N-glycosylase/DNA lyase (OGG1) in Homo sapiens

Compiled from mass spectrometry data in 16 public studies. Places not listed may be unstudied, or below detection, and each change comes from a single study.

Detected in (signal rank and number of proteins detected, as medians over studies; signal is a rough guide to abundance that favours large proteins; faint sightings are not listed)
- HepG2 cells [no. 4100 of 8400 (2 studies, 3800 to 4500)]
- U2OS cells [no. 5200 of 8700 (1 study)]
- lymphoma cell lines [no. 5500 of 9100 (1 study)]
- CD4+ T cells [no. 5100 of 7700 (1 study)]
- HEK293 cells [no. 5400 of 8700 (1 study)]
- PSN1 cells [no. 5700 of 8900 (1 study)]
- 1321N1 cells [no. 6700 of 11000 (1 study)]
- Huh7 cells [no. 7300 of 11000 (1 study)]

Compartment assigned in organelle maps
- nucleus [NCI-H1568 cells, NCI-H1975 cells]

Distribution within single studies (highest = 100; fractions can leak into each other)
- HCC1143 cells 100, BT-20 cells 68, HCC38 cells 62, HCC1419 cells 60, down to SUM149PT cells 47
- PEER cells 100, TALL-104 cells 90, ALL-SIL cells 81, KARPAS-45 cells 77, down to Kasumi-9 cells 26
- HuH-1 cells 100, HLF cells 17, HepG2 cells 15, PH5CH hepatocytes 10, down to PLC/PRF/5 cells 1
- HuH-1 cells 100, HLF cells 17, HepG2 cells 15, PH5CH cells 9, down to PLC/PRF/5 cells 1

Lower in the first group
- human HCT-116 colon cancer cells; CB039 (24 h) vs DMSO: 1.7-fold (n=4)
- proliferative early-passage human IMR90 lung fibroblasts; serum starvation (0.01% FBS, 1 day) vs complete medium: quantified only in untreated (n=3)
- human induced pluripotent stem cells differentiated into keratinocytes in culture; day 17 of differentiation vs day 0: 3.3-fold (n=5)
- human NCI-H1944 lung adenocarcinoma cells; IFN-γ (48 h) vs no IFN-γ, both with PTP4A1 siRNA: 1.4-fold (n=3)
- human PSN1 pancreatic cancer cells; JNJ-64619178 plus indisulam (96 h) vs DMSO: 1.7-fold (n=8)

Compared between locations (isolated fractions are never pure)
- Homo sapiens CD4+ T cells; nucleus vs cytosol, resting cells: 4-fold higher (n=3)